Title: Plasma proteome of adults with postural orthostatic tachycardia syndrome and healthy controls (human)

Blood plasma was collected from young adults with postural orthostatic tachycardia syndrome (POTS) and from age- and sex-matched healthy volunteers, and analysed by label-free data-independent acquisition mass spectrometry. POTS is an autonomic disorder in which heart rate rises excessively on standing. Proposed causes include autoimmunity, inflammation and excess adrenergic activity. This page pools all participants to show which proteins dominate the measured plasma proteome.

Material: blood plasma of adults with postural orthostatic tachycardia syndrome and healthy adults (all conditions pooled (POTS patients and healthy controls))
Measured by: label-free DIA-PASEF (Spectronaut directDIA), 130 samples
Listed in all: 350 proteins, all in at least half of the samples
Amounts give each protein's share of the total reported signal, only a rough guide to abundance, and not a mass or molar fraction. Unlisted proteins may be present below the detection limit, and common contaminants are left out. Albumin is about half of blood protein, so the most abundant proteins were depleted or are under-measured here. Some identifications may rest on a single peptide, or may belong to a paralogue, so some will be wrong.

IGKV4-1 (Immunoglobulin kappa variable 4-1): 4.7%; IGLL5 (Immunoglobulin lambda-like polypeptide 5): 4.4%; APOC3 (Apolipoprotein C-III): 3.3%; ORM1 (Alpha-1-acid glycoprotein 1): 3.1%; APOA1 (Apolipoprotein A-I): 2.3%; IGLC2/IGLC3 (Immunoglobulin lambda constant 2): 2.2%; P0DOX5 (Immunoglobulin gamma-1 heavy chain): 1.9%; IGKC (Immunoglobulin kappa constant): 1.7%.
IGKV3D-20 (Immunoglobulin kappa variable 3D-20): 1.7%; IGHA1 (Immunoglobulin heavy constant alpha 1): 1.6%; TTR (Transthyretin): 1.6%; TF (Serotransferrin): 1.5%; HP (Haptoglobin): 1.5%; IGHG2 (Immunoglobulin heavy constant gamma 2): 1.4%; AHSG (Alpha-2-HS-glycoprotein): 1.4%; APOA2 (Apolipoprotein A-II): 1.4%.
HPX (Hemopexin): 1.3%; FGG (Fibrinogen gamma chain): 1.3%; ORM2 (Alpha-1-acid glycoprotein 2): 1.3%; JCHAIN (Immunoglobulin J chain): 1.1%; IGHV3-35 (Probable non-functional immunoglobulin heavy variable 3-35): 1%; P0DOX6 (Immunoglobulin mu heavy chain): 1%; P0DOX7 (Immunoglobulin kappa light chain): 0.94%; ALB (Albumin): 0.88%.
KNG1 (Kininogen-1): 0.85%; A1BG (Alpha-1B-glycoprotein): 0.83%; SERPINA1 (Alpha-1-antitrypsin): 0.79%; IGLL1 (Immunoglobulin lambda-like polypeptide 1): 0.77%; APOD (Apolipoprotein D): 0.73%; APOH (Beta-2-glycoprotein 1): 0.65%; IGHG3 (Immunoglobulin heavy constant gamma 3): 0.63%; IGKV3D-7 (Immunoglobulin kappa variable 3D-7): 0.62%.
C4BPA (C4b-binding protein alpha chain): 0.62%; APOC1 (Apolipoprotein C-I): 0.61%; HBB (Hemoglobin subunit beta): 0.61%; IGHV6-1 (Immunoglobulin heavy variable 6-1): 0.61%; RBP4 (Retinol-binding protein 4): 0.6%; IGHV3-7 (Immunoglobulin heavy variable 3-7): 0.59%; C3 (Complement C3): 0.58%; SERPIND1 (Heparin cofactor 2): 0.56%.
CLU (Clusterin): 0.55%; A2M (Alpha-2-macroglobulin): 0.55%; IGHM (Immunoglobulin heavy constant mu): 0.54%; APOF (Apolipoprotein F): 0.54%; FGB (Fibrinogen beta chain): 0.52%; GC (Vitamin D-binding protein): 0.5%; AMBP (Protein AMBP): 0.49%; IGKV3-11 (Immunoglobulin kappa variable 3-11): 0.49%.
FGA (Fibrinogen alpha chain): 0.48%; IGKV1-39/IGKV1D-39 (Immunoglobulin kappa variable 1-39): 0.47%; APOA4 (Apolipoprotein A-IV): 0.47%; IGLV1-51 (Immunoglobulin lambda variable 1-51): 0.47%; CFH (Complement factor H): 0.46%; IGLV3-25 (Immunoglobulin lambda variable 3-25): 0.45%; VTN (Vitronectin): 0.43%; SERPINC1 (Antithrombin-III): 0.39%.
C4A (Complement C4-A): 0.38%; ITIH2 (Inter-alpha-trypsin inhibitor heavy chain H2): 0.38%; PLG (Plasminogen): 0.38%; CD5L (CD5 antigen-like): 0.37%; SERPING1 (Plasma protease C1 inhibitor): 0.37%; SERPINA3 (Alpha-1-antichymotrypsin): 0.37%; IGHV5-51 (Immunoglobulin heavy variable 5-51): 0.36%; APCS (Serum amyloid P-component): 0.36%.
F2 (Prothrombin): 0.36%; C1QC (Complement C1q subcomponent subunit C): 0.35%; ITIH4 (Inter-alpha-trypsin inhibitor heavy chain H4): 0.34%; CFB (Complement factor B): 0.34%; HBA1 (Hemoglobin subunit alpha): 0.33%; IGKV3-20 (Immunoglobulin kappa variable 3-20): 0.33%; GPX3 (Glutathione peroxidase 3): 0.31%; IGLV1-47 (Immunoglobulin lambda variable 1-47): 0.31%.
PF4 (Platelet factor 4): 0.31%; IGHV4-34 (Immunoglobulin heavy variable 4-34): 0.3%; ITIH1 (Inter-alpha-trypsin inhibitor heavy chain H1): 0.3%; HRG (Histidine-rich glycoprotein): 0.29%; IGLV3-21 (Immunoglobulin lambda variable 3-21): 0.27%; C1QB (Complement C1q subcomponent subunit B): 0.27%; LUM (Lumican): 0.26%; HPR (Haptoglobin-related protein): 0.26%.
IGKV1-5 (Immunoglobulin kappa variable 1-5): 0.25%; SELL (L-selectin): 0.25%; IGF2 (Insulin-like growth factor 2): 0.25%; F12 (Coagulation factor XII): 0.25%; APOM (Apolipoprotein M): 0.24%; APOE (Apolipoprotein E): 0.24%; LRG1 (Leucine-rich alpha-2-glycoprotein): 0.23%; CD44 (CD44 antigen): 0.23%.
SERPINF2 (Alpha-2-antiplasmin): 0.23%; GSN (Gelsolin): 0.23%; ACTB (Actin, cytoplasmic 1): 0.23%; IGKV1-17 (Immunoglobulin kappa variable 1-17): 0.22%; C1R (Complement C1r subcomponent): 0.21%; SAA4 (Serum amyloid A-4 protein): 0.21%; CP (Ceruloplasmin): 0.21%; PFN1 (Profilin-1): 0.21%.
SERPINF1 (Pigment epithelium-derived factor): 0.21%; C5 (Complement C5): 0.2%; PON1 (Serum paraoxonase/arylesterase 1): 0.2%; P0DOX2 (Immunoglobulin alpha-2 heavy chain): 0.2%; IGLV9-49 (Immunoglobulin lambda variable 9-49): 0.2%; IGLV2-23 (Immunoglobulin lambda variable 2-23): 0.2%; GP1BB (Platelet glycoprotein Ib beta chain): 0.2%; CFHR1 (Complement factor H-related protein 1): 0.2%.
IGHG4 (Immunoglobulin heavy constant gamma 4): 0.19%; IGFBP3 (Insulin-like growth factor-binding protein 3): 0.19%; AGT (Angiotensinogen): 0.19%; APOC2 (Apolipoprotein C-II): 0.19%; CFHR2 (Complement factor H-related protein 2): 0.18%; AFM (Afamin): 0.18%; IGLV3-1 (Immunoglobulin lambda variable 3-1): 0.18%; AZGP1 (Zinc-alpha-2-glycoprotein): 0.17%.
PPBP (Platelet basic protein): 0.17%; CPN2 (Carboxypeptidase N subunit 2): 0.17%; IGHV3-15 (Immunoglobulin heavy variable 3-15): 0.17%; IGLV2-11 (Immunoglobulin lambda variable 2-11): 0.17%; IGFALS (Insulin-like growth factor-binding protein complex acid labile subunit): 0.17%; CFD (Complement factor D): 0.17%; IGHV4-28 (Immunoglobulin heavy variable 4-28): 0.17%; IGLV7-43 (Immunoglobulin lambda variable 7-43): 0.17%.
IGHV3-74 (Immunoglobulin heavy variable 3-74): 0.17%; C6 (Complement component C6): 0.17%; C4B (Complement C4-B): 0.16%; KLKB1 (Plasma kallikrein): 0.16%; SERPINA7 (Thyroxine-binding globulin): 0.16%; TMSB4X (Thymosin beta-4): 0.16%; PGLYRP2 (N-acetylmuramoyl-L-alanine amidase): 0.15%; C9 (Complement component C9): 0.15%.
CST3 (Cystatin-C): 0.15%; C4BPB (C4b-binding protein beta chain): 0.15%; C1S (Complement C1s subcomponent): 0.15%; IGHV3-33 (Immunoglobulin heavy variable 3-33): 0.15%; IGHV3-72 (Immunoglobulin heavy variable 3-72): 0.14%; GP5 (Platelet glycoprotein V): 0.14%; IGKV1D-16 (Immunoglobulin kappa variable 1D-16): 0.14%; IGHV3-64D (Immunoglobulin heavy variable 3-64D): 0.14%.
CFHR3 (Complement factor H-related protein 3): 0.14%; IGHV1-69 (Immunoglobulin heavy variable 1-69): 0.14%; IGHV5-10-1 (Immunoglobulin heavy variable 5-10-1): 0.13%; IGHV3-9 (Immunoglobulin heavy variable 3-9): 0.13%; CLEC3B (Tetranectin): 0.13%; APOB (Apolipoprotein B-100): 0.13%; ECM1 (Extracellular matrix protein 1): 0.13%; C7 (Complement component C7): 0.13%.
C8A (Complement component C8 alpha chain): 0.13%; CFI (Complement factor I): 0.13%; GPLD1 (Phosphatidylinositol-glycan-specific phospholipase D): 0.13%; PROS1 (Vitamin K-dependent protein S): 0.13%; LYZ (Lysozyme C): 0.12%; C1QA (Complement C1q subcomponent subunit A): 0.12%; IGHV1-2 (Immunoglobulin heavy variable 1-2): 0.12%; CFL1 (Cofilin-1): 0.12%.
SERPINA4 (Kallistatin): 0.12%; CD9 (CD9 antigen): 0.12%; THBS1 (Thrombospondin-1): 0.11%; IGHV3-38 (Probable non-functional immunoglobulin heavy variable 3-38): 0.11%; APOL1 (Apolipoprotein L1): 0.11%; P0DOX3 (Immunoglobulin delta heavy chain): 0.11%; F9 (Coagulation factor IX): 0.11%; SERPINA10 (Protein Z-dependent protease inhibitor): 0.11%.
CPB2 (Carboxypeptidase B2): 0.11%; SERPINA6 (Corticosteroid-binding globulin): 0.11%; CPN1 (Carboxypeptidase N catalytic chain): 0.11%; ITIH3 (Inter-alpha-trypsin inhibitor heavy chain H3): 0.11%; MASP1 (Mannan-binding lectin serine protease 1): 0.1%; CA1 (Carbonic anhydrase 1): 0.1%; IGLV1-44 (Immunoglobulin lambda variable 1-44): 0.1%; SPP2 (Secreted phosphoprotein 24): 0.1%.
IGHV2-26 (Immunoglobulin heavy variable 2-26): 0.1%; SRGN (Serglycin): 0.1%; FN1 (Fibronectin): 0.099%; CNDP1 (Beta-Ala-His dipeptidase): 0.098%; FETUB (Fetuin-B): 0.094%; BTD (Biotinidase): 0.094%; C2 (Complement C2): 0.093%; IGHV3-43 (Immunoglobulin heavy variable 3-43): 0.093%.
F10 (Coagulation factor X): 0.093%; IGHV3-73 (Immunoglobulin heavy variable 3-73): 0.093%; IGLV3-19 (Immunoglobulin lambda variable 3-19): 0.092%; SELENOP (Selenoprotein P): 0.092%; HABP2 (Factor VII-activating protease): 0.091%; F13A1 (Coagulation factor XIII A chain): 0.091%; FBLN1 (Fibulin-1): 0.088%; PLTP (Phospholipid transfer protein): 0.088%.
LCAT (Phosphatidylcholine-sterol acyltransferase): 0.087%; HGFAC (Hepatocyte growth factor activator serine protease): 0.086%; SERPINA5 (Plasma serine protease inhibitor): 0.086%; C8B (Complement component C8 beta chain): 0.085%; IGKV1D-33/IGKV1-33 (Immunoglobulin kappa variable 1D-33): 0.083%; IGLV6-57 (Immunoglobulin lambda variable 6-57): 0.083%; IGHV1-18 (Immunoglobulin heavy variable 1-18): 0.083%; CFHR4 (Complement factor H-related protein 4): 0.081%.
PTGDS (Prostaglandin-H2 D-isomerase): 0.081%; LYVE1 (Lymphatic vessel endothelial hyaluronic acid receptor 1): 0.081%; CD14 (Monocyte differentiation antigen CD14): 0.077%; TPM3 (Tropomyosin alpha-3 chain): 0.077%; HBD (Hemoglobin subunit delta): 0.076%; FLNA (Filamin-A): 0.075%; LDHB (L-lactate dehydrogenase B chain): 0.075%; IGKV1-8 (Immunoglobulin kappa variable 1-8): 0.074%.
GP1BA (Platelet glycoprotein Ib alpha chain): 0.074%; IGKV1-16 (Immunoglobulin kappa variable 1-16): 0.074%; F13B (Coagulation factor XIII B chain): 0.073%; SHBG (Sex hormone-binding globulin): 0.073%; C1RL (Complement C1r subcomponent-like protein): 0.072%; IL1RAP (Interleukin-1 receptor accessory protein): 0.071%; CALM1/CALM2/CALM3 (Calmodulin-1): 0.071%; ACTG1 (Actin, cytoplasmic 2): 0.069%.
CFP (Properdin): 0.069%; MYL12B/MYL12A (Myosin regulatory light chain 12B): 0.069%; APOC4 (Apolipoprotein C-IV): 0.069%; FCN3 (Ficolin-3): 0.069%; CDH5 (Cadherin-5): 0.068%; TPM4 (Tropomyosin alpha-4 chain): 0.068%; F7 (Coagulation factor VII): 0.068%; F11 (Coagulation factor XI): 0.068%.
PLEK (Pleckstrin): 0.066%; HSPA8 (Heat shock cognate 71 kDa protein): 0.066%; TGFBI (Transforming growth factor-beta-induced protein ig-h3): 0.065%; MBL2 (Mannose-binding protein C): 0.064%; IGHV1-8 (Immunoglobulin heavy variable 1-8): 0.064%; BCHE (Cholinesterase): 0.064%; C8G (Complement component C8 gamma chain): 0.063%; PPIA (Peptidyl-prolyl cis-trans isomerase A): 0.063%.
PROC (Vitamin K-dependent protein C): 0.063%; IGLV1-40 (Immunoglobulin lambda variable 1-40): 0.062%; ITGA2B (Integrin alpha-IIb): 0.061%; PRG4 (Proteoglycan 4): 0.061%; PON3 (Serum paraoxonase/lactonase 3): 0.061%; EFEMP1 (EGF-containing fibulin-like extracellular matrix protein 1): 0.06%; FCGBP (IgGFc-binding protein): 0.059%; PCYOX1 (Prenylcysteine oxidase 1): 0.059%.
VASN (Vasorin): 0.058%; IGHV4-38-2 (Immunoglobulin heavy variable 4-38-2): 0.058%; FCGR3A (Low affinity immunoglobulin gamma Fc region receptor III-A): 0.057%; LGALS3BP (Galectin-3-binding protein): 0.057%; ATRN (Attractin): 0.056%; IGHV3-23 (Immunoglobulin heavy variable 3-23): 0.056%; PROZ (Vitamin K-dependent protein Z): 0.055%; PCOLCE (Procollagen C-endopeptidase enhancer 1): 0.055%.
COLEC11 (Collectin-11): 0.055%; F5 (Coagulation factor V): 0.053%; CRISP3 (Cysteine-rich secretory protein 3): 0.052%; FERMT3 (Fermitin family homolog 3): 0.052%; MMRN2 (Multimerin-2): 0.052%, found in 129 of 130; ACTN1 (Alpha-actinin-1): 0.051%; TUBB1 (Tubulin beta-1 chain): 0.051%; IGLV5-39 (Immunoglobulin lambda variable 5-39): 0.051%.
IGHV1-46 (Immunoglobulin heavy variable 1-46): 0.05%; TUBA4A (Tubulin alpha-4A chain): 0.05%; PDIA3 (Protein disulfide-isomerase A3): 0.05%; IGHV3-13 (Immunoglobulin heavy variable 3-13): 0.049%; CETP (Cholesteryl ester transfer protein): 0.048%; MST1 (Hepatocyte growth factor-like protein): 0.047%; IGLV1-36 (Immunoglobulin lambda variable 1-36): 0.046%; FCN2 (Ficolin-2): 0.046%.
WDR1 (WD repeat-containing protein 1): 0.046%; TAGLN2 (Transgelin-2): 0.046%; TFRC (Transferrin receptor protein 1): 0.046%; LBP (Lipopolysaccharide-binding protein): 0.046%; PIGR (Polymeric immunoglobulin receptor): 0.046%; TPM1 (Tropomyosin alpha-1 chain): 0.045%; VCL (Vinculin): 0.044%; QSOX1 (Sulfhydryl oxidase 1): 0.044%.
MYH9 (Myosin-9): 0.043%; YWHAZ (14-3-3 protein zeta/delta): 0.042%; HSPB1 (Heat shock protein beta-1): 0.042%; MYL6 (Myosin light polypeptide 6): 0.041%; CRTAC1 (Cartilage acidic protein 1): 0.04%; CAP1 (Adenylyl cyclase-associated protein 1): 0.039%; TLN1 (Talin-1): 0.038%; PARVB (Beta-parvin): 0.038%.
ADIPOQ (Adiponectin): 0.036%; PDLIM1 (PDZ and LIM domain protein 1): 0.036%; ITGB3 (Integrin beta-3): 0.035%; PI16 (Peptidase inhibitor 16): 0.035%; IGLV2-14 (Immunoglobulin lambda variable 2-14): 0.035%; ALDOB (Fructose-bisphosphate aldolase B): 0.035%; IGHV2-5 (Immunoglobulin heavy variable 2-5): 0.034%; HSPA5 (Endoplasmic reticulum chaperone BiP): 0.034%.
B2M (Beta-2-microglobulin): 0.034%; ALDOA (Fructose-bisphosphate aldolase A): 0.034%; TNXB (Tenascin-X): 0.034%; ILK (Scaffold protein ILK): 0.032%; IGHV2-70D (Immunoglobulin heavy variable 2-70D): 0.032%; PROCR (Endothelial protein C receptor): 0.031%; COLEC10 (Collectin-10): 0.031%; CRP (C-reactive protein): 0.031%.
THBS4 (Thrombospondin-4): 0.03%; MMRN1 (Multimerin-1): 0.029%; MYL9 (Myosin regulatory light polypeptide 9): 0.029%; CLIC1 (Chloride intracellular channel protein 1): 0.029%; CALR (Calreticulin): 0.029%; PKM (Pyruvate kinase PKM): 0.028%; LDHA (L-lactate dehydrogenase A chain): 0.027%; DBH (Dopamine beta-hydroxylase): 0.027%.
PZP (Pregnancy zone protein): 0.027%; GGH (Gamma-glutamyl hydrolase): 0.027%; IGHV1-3 (Immunoglobulin heavy variable 1-3): 0.027%; CD36 (Platelet glycoprotein 4): 0.026%; ANPEP (Aminopeptidase N): 0.026%; IGKV2-29 (Immunoglobulin kappa variable 2-29): 0.026%; VWF (von Willebrand factor): 0.026%; GAPDH (Glyceraldehyde-3-phosphate dehydrogenase): 0.026%.
ICAM2 (Intercellular adhesion molecule 2): 0.025%; IGKV6-21 (Immunoglobulin kappa variable 6-21): 0.024%; CTBS (Di-N-acetylchitobiase): 0.024%; ZYX (Zyxin): 0.024%; SAA2 (Serum amyloid A-2 protein): 0.023%, found in 129 of 130; HLA-H/HLA-A (Putative HLA class I histocompatibility antigen, alpha chain H): 0.023%; LIMS1 (LIM and senescent cell antigen-like-containing domain protein 1): 0.023%; ENO1 (Alpha-enolase): 0.022%.
LPA (Apolipoprotein(a)): 0.022%; SH3BGRL3 (SH3 domain-binding glutamic acid-rich-like protein 3): 0.022%; UBB/UBC/RPS27A/… (Polyubiquitin-B): 0.022%; SOD3 (Extracellular superoxide dismutase [Cu-Zn]): 0.021%; SAA1 (Serum amyloid A-1 protein): 0.021%; COMP (Cartilage oligomeric matrix protein): 0.021%; IGHV1-69D (Immunoglobulin heavy variable 1-69D): 0.02%; IGHD (Immunoglobulin heavy constant delta): 0.02%.
IGHV1-58 (Immunoglobulin heavy variable 1-58): 0.02%; STOM (Stomatin): 0.02%; PRG2 (Bone marrow proteoglycan): 0.02%; FITM1 (Fat storage-inducing transmembrane protein 1): 0.02%; CAVIN2 (Caveolae-associated protein 2): 0.02%; IGKV1D-13/IGKV1-13 (Immunoglobulin kappa variable 1D-13): 0.02%; IGKV5-2 (Immunoglobulin kappa variable 5-2): 0.019%; IGHV3-21 (Immunoglobulin heavy variable 3-21): 0.019%.
IGHV1-24 (Immunoglobulin heavy variable 1-24): 0.018%; RBBP9 (Serine hydrolase RBBP9): 0.017%; S100A9 (Protein S100-A9): 0.015%; IGHV3-53 (Immunoglobulin heavy variable 3-53): 0.015%; WRAP73 (WD repeat-containing protein WRAP73): 0.015%, found in 129 of 130; IGHV3-20 (Immunoglobulin heavy variable 3-20): 0.014%; BLTP2 (Bridge-like lipid transfer protein family member 2): 0.013%; CKM (Creatine kinase M-type): 0.012%.
IGKV1D-43 (Immunoglobulin kappa variable 1D-43): 0.011%; ATP5F1A (ATP synthase F(1) complex subunit alpha, mitochondrial): 0.011%; NPM1 (Nucleophosmin): 0.011%; BLTP1 (Bridge-like lipid transfer protein family member 1): 0.011%; PTMA (Prothymosin alpha): 0.011%; PGK1 (Phosphoglycerate kinase 1): 0.011%; IGHV3-11 (Immunoglobulin heavy variable 3-11): 0.011%; BLMH (Bleomycin hydrolase): 0.01%.
MYL1 (Myosin light chain 1/3, skeletal muscle isoform): 0.01%; VWA8 (von Willebrand factor A domain-containing protein 8): 0.01%; H4C1 (Histone H4): 0.0098%, found in 129 of 130; HNRNPM (Heterogeneous nuclear ribonucleoprotein M): 0.0098%; VNN1 (Pantetheinase): 0.0096%, found in 128 of 130; HSPD1 (60 kDa heat shock protein, mitochondrial): 0.0095%.

Values are each protein's share of the total measured intensity, not absolute amounts. Immunoglobulin chains, apolipoproteins (APOC3, APOA1, APOA2), alpha-1-acid glycoproteins, transthyretin, transferrin and haptoglobin lead the list, the classic high-abundance plasma proteins. Albumin ranks lower than its true share of plasma, so its position should not be read literally. Hemoglobin beta and a few cytosolic proteins such as CLIC1 and CAP1 probably come from blood cells lysed during sample handling.